Syntenin-1 (Sdcbp) in Mus musculus (entries 1 to 190 of 380)

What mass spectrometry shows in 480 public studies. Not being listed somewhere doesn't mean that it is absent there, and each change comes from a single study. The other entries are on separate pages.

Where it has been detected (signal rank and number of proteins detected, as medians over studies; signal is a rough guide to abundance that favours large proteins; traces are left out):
* mast cells; rank 340 of 6600 (1 study)
* somatosensory cortex; rank 74 of 250 (1 study)
* thoracic aorta; rank 590 of 7900 (1 study)
* macrophages; rank 520 of 5500 (2 studies, 500 to 540)
* cultured microglia; rank 640 of 7000 (1 study)
* hematopoietic progenitor cells; rank 690 of 6600 (1 study)
* pulmonary artery smooth muscle cells; rank 400 of 2200 (1 study)
* Hepa 1-6 cells; rank 700 of 6100 (2 studies, 530 to 870)
* ML-1 cells; rank 760 of 7000 (1 study)
* Hoxb8-derived macrophages; rank 620 of 4300 (1 study)
* spinal cord macrophages; rank 860 of 8400 (1 study)
* IMG microglial cells; rank 1000 of 7700 (2 studies, 770 to 1300)
* pancreatic cancer organoids; rank 850 of 5100 (1 study)
* alveolar macrophages; rank 770 of 4000 (1 study)
* hepatoma cells; rank 1100 of 8600 (1 study)
* pancreatic cancer cells; rank 1000 of 7100 (1 study)
* splenic red pulp macrophages; rank 1000 of 6400 (1 study)
* aorta; rank 780 of 3600 (3 studies, 760 to 920)
* hippocampal neurons; rank 1200 of 7300 (2 studies, 1100 to 1200)
* J774A.1 cells; rank 1000 of 5900 (1 study)
* Neuro-2a cells; rank 1100 of 6900 (3 studies, 640 to 3700)
* reticulocytes; rank 620 of 2000 (1 study)
* immortalized bone marrow-derived macrophages; rank 930 of 4400 (5 studies, 620 to 1900)
* liver-recruited macrophages; rank 980 of 4600 (1 study)
* bone marrow-derived macrophages; rank 880 of 3600 (13 studies, middle half 720 to 1400)
* peritoneal macrophages; rank 1200 of 6800 (1 study)
* bone marrow-derived macrophages (Mus musculus with Mycobacterium avium); rank 690 of 2100 (1 study)
* primary neurons; rank 1400 of 9200 (1 study)
* GT1-7 cells; rank 940 of 3700 (1 study)
* dorsal root ganglion; rank 1500 of 8800 (2 studies)
* monocytic MDSCs; rank 690 of 1900 (1 study)
* abscess interface (Mus musculus with Staphylococcus aureus); rank 760 of 2200 (1 study)
* kidney abscess (Mus musculus with Staphylococcus aureus); rank 740 of 2100 (1 study)
* aortic root; rank 800 of 2400 (1 study)
* BMA3.1A7 cells; rank 1200 of 5500 (1 study)
* 3T3-L1 adipocytes; rank 900 of 3000 (1 study)
* bone marrow inflammatory monocytes; rank 1400 of 6700 (1 study)
* kidney (Mus musculus with Mouse kidney parvovirus); rank 780 of 2100 (1 study)
* Ba/F3 cells; rank 1200 of 4900 (3 studies, 1100 to 1700)
* cortico-hippocampal neurons; rank 1100 of 3800 (1 study)
* middle cerebral artery; rank 590 of 1100 (1 study)
* immortalized macrophages; rank 1100 of 3400 (2 studies, 860 to 1300)
* cerebrospinal fluid; rank 870 of 2100 (2 studies, 750 to 980)
* bone marrow; rank 1300 of 4400 (4 studies, 1200 to 1800)
* dentate gyrus; rank 1300 of 3800 (2 studies, 1200 to 1400)
* MutuDC cells; rank 1700 of 6400 (1 study)
* blood progenitor cells; rank 1900 of 8300 (1 study)
* E0771 cells; rank 1600 of 6000 (1 study)
* bone marrow-derived dendritic cells (Mus musculus with Murine coronavirus); rank 1100 of 2600 (1 study)
* bronchoalveolar lavage fluid; rank 920 of 1900 (2 studies, 460 to 1400)
* superior mesenteric artery; rank 1100 of 2400 (1 study)
* sciatic nerve; rank 1700 of 6400 (5 studies, 1100 to 2600)
* bone marrow monocytes; rank 1400 of 4100 (1 study)
* urine; rank 820 of 1300 (2 studies, 330 to 1300)
* frontal cortex; rank 1700 of 5400 (2 studies, 420 to 3000)
* saliva; rank 1200 of 2700 (1 study)
* MIN6 cells; rank 1800 of 5600 (2 studies)
* lymph node fibroblastic reticular cells; rank 1300 of 2800 (1 study)
* CT26 cells; rank 1100 of 2100 (1 study)
* lineage-negative bone marrow cells; rank 1600 of 4000 (1 study)
* retinal progenitor cells; rank 1700 of 4700 (1 study)
* cortical neurons; rank 2000 of 6000 (5 studies, 800 to 3400)
* preCFU-E bone marrow progenitors; rank 1700 of 4400 (1 study)
* Hoxb8-derived neutrophils; rank 1600 of 3900 (1 study)
* spleen; rank 2300 of 7800 (8 studies, middle half 1300 to 2600)
* gonadal white adipocytes; rank 2300 of 7600 (1 study)
* Hoxb8 progenitor cells; rank 1800 of 4800 (1 study)
* hippocampus; rank 1900 of 5100 (26 studies, middle half 1700 to 2500)
* renal proximal tubule cells; rank 1200 of 2000 (1 study)
* astrocytes; rank 2200 of 6800 (2 studies, 1400 to 2900)
* small cell lung cancer cells; rank 2000 of 5700 (1 study)
* RAW264.7 cells; rank 1900 of 5100 (4 studies, 650 to 2700)
* spinal cord stem cell cultures; rank 2400 of 7700 (1 study)
* spermatogonia; rank 2300 of 7300 (1 study)
* jejunum; rank 2400 of 7600 (2 studies, 1500 to 3300)
* ear dermis; rank 1200 of 2000 (1 study)
* BV-2 cells; rank 2200 of 6200 (3 studies, 1500 to 2500)
* NIH-3T3 cells; rank 1900 of 4900 (7 studies, 900 to 3800)
* B16-F10 cells; rank 2400 of 7400 (1 study)
* lung tumor; rank 2000 of 5000 (2 studies, 1400 to 2600)
* cortical cultures; rank 1900 of 4200 (1 study)
* cytotoxic T cells; rank 2300 of 6600 (5 studies, 1200 to 3000)
* C2C12 cells; rank 2300 of 6100 (2 studies, 2200 to 2300)
* neural stem cells; rank 1900 of 4000 (1 study)
* cerebral cortex; rank 2400 of 6500 (8 studies, middle half 2300 to 2600)
* prostate; rank 1600 of 3100 (2 studies, 1500 to 1800)
* bone marrow neutrophils; rank 1900 of 4100 (2 studies)
* RAW264.7 cells (Mus musculus with Streptococcus suis); rank 1600 of 2800 (1 study)
* bone marrow-derived dendritic cells; rank 1600 of 2900 (2 studies, 1400 to 1900)
* glomerulus; rank 2600 of 7400 (2 studies, 1900 to 3200)
* CLU177 cells; rank 1900 of 4100 (1 study)
* preosteoclasts; rank 2200 of 5600 (1 study)
* peripheral nerve; rank 1600 of 2900 (1 study)
* iKras PDAC cells; rank 2200 of 5100 (1 study)
* lung; rank 2500 of 6500 (12 studies, middle half 1800 to 3100)
* MEF cells; rank 2200 of 5100 (1 study)
* embryonic fibroblasts; rank 2400 of 5900 (20 studies, middle half 1500 to 3000)
* heart; rank 2100 of 4600 (15 studies, middle half 1700 to 2500)
* blood myeloid cells; rank 2400 of 6000 (1 study)
* microglia; rank 2400 of 6000 (9 studies, middle half 1800 to 2800)
* intestinal organoids; rank 2100 of 4600 (3 studies, 870 to 2300)
* Pfa1 cells; rank 2000 of 4100 (1 study)
* lung neutrophils; rank 2000 of 4000 (2 studies, 1500 to 2500)
* cardiac outflow tract; rank 2500 of 6200 (1 study)
* synovial fluid cells; rank 1800 of 3100 (1 study)
* reprogrammed hepatocytes; rank 2000 of 3800 (1 study)
* large intestine; rank 2800 of 7300 (1 study)
* neuroblastoma tumor; rank 3000 of 8200 (2 studies, 1400 to 4600)
* γδT17 cells; rank 2600 of 6100 (1 study)
* corpus callosum; rank 2400 of 5100 (2 studies, 2200 to 2600)
* muscle stem cells; rank 2800 of 6900 (1 study)
* pericytes; rank 2400 of 5000 (1 study)
* Th17 cells; rank 2300 of 4600 (2 studies, 1900 to 2600)
* preMegE bone marrow progenitors; rank 2200 of 4200 (1 study)
* pre-B cells; rank 1900 of 3100 (1 study)
* oocytes; rank 2100 of 3600 (2 studies, 1700 to 2400)
* nucleus pulposus; rank 2200 of 4300 (1 study)
* femur; rank 2100 of 3700 (2 studies, 680 to 3500)
* N9 microglia; rank 2700 of 6300 (1 study)
* ovary; rank 3100 of 7900 (1 study)
* Paneth cells (Mus musculus with Salmonella enterica); rank 2400 of 4600 (1 study)
* CD4+ T cells; rank 2700 of 5900 (4 studies, 2300 to 4200)
* primary myoblasts; rank 2500 of 5000 (2 studies, 2400 to 2600)
* cortical thymic epithelial cells; rank 1900 of 2900 (1 study)
* fibroblasts; rank 3200 of 7900 (1 study)
* cultured hippocampal neurons; rank 2400 of 4400 (1 study)
* left ventricle; rank 2500 of 4900 (4 studies, 2000 to 2900)
* late 2-cell embryo; rank 2600 of 5200 (2 studies, 1600 to 3600)
* brain; rank 2800 of 5800 (26 studies, middle half 2000 to 3700)
* gonadal adipose tissue; rank 2900 of 6400 (1 study)
* cortical GFP-negative cells; rank 2500 of 4700 (1 study)
* bEnd.3 cells; rank 2700 of 5600 (1 study)
* heart left ventricle; rank 2400 of 4200 (3 studies, 1400 to 3100)
* cortical cultures (Mus musculus with Human alphaherpesvirus 1); rank 2400 of 4100 (1 study)
* brain endothelial cells; rank 2700 of 5500 (3 studies, 2600 to 2900)
* right ventricle; rank 2600 of 4900 (3 studies, 2400 to 2900)
* heart infarct border zone; rank 2000 of 2900 (1 study)
* kidney glomerulus; rank 3500 of 8800 (1 study)
* subcutaneous white adipose tissue; rank 2900 of 6100 (3 studies, 2500 to 5300)
* striatum; rank 3000 of 6100 (6 studies, 2300 to 5900)
* sublingual gland; rank 2400 of 3900 (1 study)
* NSC-34 cells; rank 3000 of 6300 (1 study)
* MII oocytes; rank 2800 of 5200 (2 studies, 2000 to 3500)
* colon; rank 3500 of 8200 (4 studies, 2500 to 4900)
* peritoneal mast cells; rank 2600 of 4700 (1 study)
* full-grown oocytes; rank 2200 of 3400 (1 study)
* forearm bone; rank 3100 of 6400 (1 study)
* right atrium; rank 2900 of 5500 (2 studies, 2500 to 3300)
* CD8+ T cells; rank 3200 of 6900 (9 studies, middle half 2500 to 3600)
* LM3 cells; rank 3000 of 5800 (1 study)
* B16 cells; rank 3000 of 5600 (1 study)
* AML cells; rank 3000 of 5600 (1 study)
* natural killer cells; rank 2700 of 4600 (1 study)
* embryonic cerebral cortex; rank 3100 of 6200 (2 studies, 3000 to 3200)
* lung fibroblasts; rank 3400 of 7100 (1 study)
* C2C12 myotubes; rank 3000 of 5300 (2 studies, 1400 to 4500)
* neocortex; rank 2900 of 5100 (1 study)
* spinal cord; rank 2400 of 3500 (3 studies, 2100 to 2800)
* spermatocytes; rank 3500 of 7000 (1 study)
* kidney; rank 3600 of 7700 (6 studies, 1600 to 7100)
* somites; rank 3600 of 7500 (1 study)
* bone marrow pro/pre-B cells; rank 2700 of 4200 (1 study)
* visceral adipose tissue; rank 3900 of 8700 (1 study)
* left atrium; rank 3000 of 5300 (2 studies, 2800 to 3300)
* Paneth cells; rank 2800 of 4600 (1 study)
* submandibular gland; rank 2600 of 3900 (1 study)
* pelvis; rank 3300 of 6100 (1 study)
* hippocampal CA pyramidal cell layer; rank 2600 of 3800 (1 study)
* cerebellum; rank 3400 of 6300 (6 studies, 2000 to 3800)
* stomach; rank 3700 of 7700 (3 studies, 2200 to 3900)
* thymus; rank 3800 of 7900 (2 studies)
* round spermatids; rank 3300 of 6100 (2 studies, 3200 to 3400)
* small intestine epithelium; rank 2800 of 4200 (2 studies, 2400 to 3200)
* subcutaneous adipose tissue; rank 3400 of 6200 (2 studies, 2600 to 4200)
* testis; rank 4000 of 8600 (3 studies, 3600 to 5000)
* head; rank 3300 of 5800 (1 study)
* brown adipose tissue; rank 3300 of 5700 (4 studies, 2400 to 3500)
* cancer-associated fibroblasts; rank 3200 of 5500 (1 study)
* anterior presomitic mesoderm; rank 3800 of 7500 (1 study)
* colon epithelial cells; rank 3000 of 4700 (3 studies, 1900 to 3100)
* neural progenitor cells; rank 3500 of 6300 (1 study)
* MH22a cells; rank 3600 of 6300 (1 study)
* intestinal epithelial cells; rank 3900 of 7300 (1 study)
* cardiomyocytes; rank 3500 of 5800 (2 studies, 3200 to 3700)
* small intestine; rank 3500 of 6000 (2 studies, 3300 to 3800)
* hypothalamus; rank 3800 of 7100 (3 studies, 2600 to 4100)
* peritoneal exudate cells; rank 3100 of 4700 (1 study)
* T cells; rank 3800 of 6800 (2 studies, 3500 to 4100)
* epididymal white adipose tissue; rank 3400 of 5500 (2 studies, 2600 to 4200)
* Th2 cells; rank 3900 of 7100 (1 study)